Sus scrofa REPS1 (RALBP1 associated Eps domain containing 1)

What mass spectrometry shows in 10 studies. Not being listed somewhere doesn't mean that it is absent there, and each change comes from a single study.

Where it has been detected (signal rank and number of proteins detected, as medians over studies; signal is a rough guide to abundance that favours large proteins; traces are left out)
- granulosa cells — #1900 of 4300 (1 study)
- anterior pituitary cells — #2400 of 6400 (1 study)
- lung — #2200 of 4600 (1 study)
- pituitary gland — #2700 of 6400 (1 study)
- cerebral cortex — #2500 of 4600 (1 study)
- stomach pylorus — #2100 of 3000 (1 study)
- caudate nucleus — #2800 of 5100 (1 study)
- cecum — #2400 of 3500 (1 study)
- pancreatic ductal organoids — #4200 of 8300 (1 study)
- right atrium — #3400 of 5200 (1 study)
- left ventricle — #3400 of 5000 (1 study)
- pancreas — #3900 of 6500 (2 studies, 3900 to 4000)
- left atrium — #3600 of 5200 (1 study)